**9-Oxononanoic acid**

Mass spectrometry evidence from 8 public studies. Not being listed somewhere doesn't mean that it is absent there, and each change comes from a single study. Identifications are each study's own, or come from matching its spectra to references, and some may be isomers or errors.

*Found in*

peritoneal macrophages (Mus musculus)	2 studies
mother bulb (Corydalis yanhusuo)	1 study
son bulb (Corydalis yanhusuo)	1 study
blood plasma (Homo sapiens)	1 study
macrophages (Mus musculus)	1 study
macrophages (Mus musculus with Homo sapiens)	1 study
peritoneal macrophages (Mus musculus with Homo sapiens)	1 study
kidney (Mus musculus)	1 study
urine (Rattus norvegicus)	1 study
cultured cells (Trypanosoma brucei brucei)	1 study

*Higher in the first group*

maturity period vs expansion period, in mother bulbs of field-grown Corydalis yanhusuo: 3.6× (n=3)
maturity period vs expansion period, in son bulbs of field-grown Corydalis yanhusuo: 5.7× (n=3)